Title: Oryza sativa Os07g0555200 – Eukaryotic translation initiation factor 4G [B9FXV5]

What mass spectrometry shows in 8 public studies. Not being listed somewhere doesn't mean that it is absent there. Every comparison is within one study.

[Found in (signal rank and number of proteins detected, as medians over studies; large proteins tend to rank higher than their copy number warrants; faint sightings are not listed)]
- cultured cells [no. 520 of 1900 (1 study)]
- anther [no. 530 of 1700 (1 study)]
- leaf (Oryza sativa with Magnaporthe oryzae) [no. 730 of 2300 (1 study)]
- leaf [no. 1900 of 6800 (4 studies, 940 to 2900)]
- seed [no. 1900 of 6000 (1 study)]
- seedling [no. 1700 of 4200 (1 study)]
- shoot (Oryza sativa with Rhizoctonia solani) [no. 2200 of 4300 (1 study)]
- shoot [no. 2500 of 4300 (1 study)]

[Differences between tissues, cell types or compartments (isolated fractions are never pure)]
- seed vs leaf, in Oryza sativa: 1.8-fold higher (n=3)